**SLC12A4 (Solute carrier family 12 member 4) in Chlorocebus sabaeus**

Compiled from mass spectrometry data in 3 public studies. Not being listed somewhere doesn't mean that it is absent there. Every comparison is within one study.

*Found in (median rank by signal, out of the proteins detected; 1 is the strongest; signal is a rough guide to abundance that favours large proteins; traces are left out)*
  Vero E6 cells — rank 1700 of 4000 (1 study)
  Vero E6 cells (Chlorocebus sabaeus with Severe acute respiratory syndrome coronavirus 2) — rank 3000 of 5200 (2 studies, 1900 to 4100)
  COS-7 cells — rank 3900 of 7900 (1 study)